**Amuc_1242 Inositol-1-monophosphatase in Akkermansia muciniphila**

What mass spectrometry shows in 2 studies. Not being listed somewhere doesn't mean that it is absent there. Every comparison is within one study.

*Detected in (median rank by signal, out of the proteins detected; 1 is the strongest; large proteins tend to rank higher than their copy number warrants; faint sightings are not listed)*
  cultured cells  rank 710 of 1500 (1 study)

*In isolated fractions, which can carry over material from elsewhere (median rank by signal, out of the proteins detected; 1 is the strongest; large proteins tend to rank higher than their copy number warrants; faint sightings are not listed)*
  cultured cells, EV-free supernatant  rank 310 of 1000 (1 study)

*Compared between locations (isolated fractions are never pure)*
  extracellular vesicles vs EV-free supernatant — secreted fractions of Akkermansia muciniphila culture medium — 2.3-fold lower (n=3)